# Arabidopsis thaliana ATPase E1 (ATE1) [Q0WRA3]

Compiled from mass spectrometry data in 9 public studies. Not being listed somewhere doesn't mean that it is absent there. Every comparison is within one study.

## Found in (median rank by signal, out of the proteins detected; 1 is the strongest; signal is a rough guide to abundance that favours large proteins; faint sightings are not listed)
• mature pollen; rank 1700 of 3700 (1 study)
• seed; rank 4300 of 7800 (1 study)
• root; rank 4300 of 7100 (2 studies, 4100 to 4500)

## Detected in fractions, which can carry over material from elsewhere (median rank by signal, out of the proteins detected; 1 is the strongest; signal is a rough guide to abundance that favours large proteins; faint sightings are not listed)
• leaf nuclei, nuclear extract; rank 360 of 1600 (1 study)
• seed, monosomes; rank 1600 of 6300 (1 study)

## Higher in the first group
• Arabidopsis thaliana plants; carbon starvation vs control with carbon, in atg8 nine-gene mutant: 2.3× (n=4)

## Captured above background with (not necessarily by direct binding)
• anti-GFP pull-downs from nuclear extracts of induced inflorescences of Arabidopsis thaliana pSPL:SPL-GFP pAP1:AP1-GR ap1 cal plants at 9 days after induction vs nuclear extracts of induced inflorescences of Arabidopsis thaliana pSPL:SPL-GFP pAP1:AP1-GR ap1 cal plants at 9 days after induction; SPL-GFP anti-GFP pull-down vs input: 3.8× (n=4)
• formaldehyde-crosslinked seedlings of Arabidopsis thaliana, snRNA pull-downs with biotinylated antisense oligonucleotides; U1 snRNA pull-down vs lacZ control oligonucleotide: quantified only in U1 snRNA (n=3)